satP, Succinate-acetate/proton symporter SatP in Escherichia coli [P0AC98]

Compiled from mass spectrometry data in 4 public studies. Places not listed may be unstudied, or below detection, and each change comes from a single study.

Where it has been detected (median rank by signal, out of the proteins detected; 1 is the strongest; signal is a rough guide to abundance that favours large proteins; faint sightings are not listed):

* cultured cells	no. 1100 of 2300 (3 studies, 1000 to 1400)

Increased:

* nitroxoline-resistant mutant M7 vs wild type — Escherichia coli ATCC 25922 grown to early stationary phase in Mueller-Hinton broth — 1.8x (n=4)
* corramycin (0.125x MIC) vs DMSO — Escherichia coli ATCC 25922 cells grown in LB to early stationary phase — 3.4x (n=4)